## Glucuronoxylan-mimicking activity-based probe pull-down from Clostridium thermocellum secretome

Clostridium thermocellum was grown on cellobiose, and its secreted proteins were labelled with a biotinylated cyclophellitol probe carrying a 4-O-methyl-glucuronic acid decoration (6-Bio), or with DMSO, before streptavidin capture. The decoration mimics glucuronoxylan. It is intended to select xylanases that recognise glucuronic acid side chains, such as GH30 glucuronoxylanases.

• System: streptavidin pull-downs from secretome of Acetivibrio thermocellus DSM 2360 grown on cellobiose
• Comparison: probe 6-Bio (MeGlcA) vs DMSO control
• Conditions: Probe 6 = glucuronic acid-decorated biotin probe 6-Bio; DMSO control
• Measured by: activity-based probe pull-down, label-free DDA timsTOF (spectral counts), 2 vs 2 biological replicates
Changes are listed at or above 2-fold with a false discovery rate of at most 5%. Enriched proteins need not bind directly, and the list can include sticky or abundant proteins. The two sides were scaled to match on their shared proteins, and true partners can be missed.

Of 66 proteins compared, 4 were enriched.

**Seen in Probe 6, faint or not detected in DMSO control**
• Cthe_3012 Carbohydrate binding family 6  2/2 replicates
• xynZ Endo-1,4-beta-xylanase Z  2/2 replicates
• Cthe_0912 Beta-xylanase  2/2 replicates
• Cthe_2590 Beta-xylanase  2/2 replicates

A protein annotated with a family 6 carbohydrate-binding module comes out on top, together with annotated beta-xylanases including xylanase Z.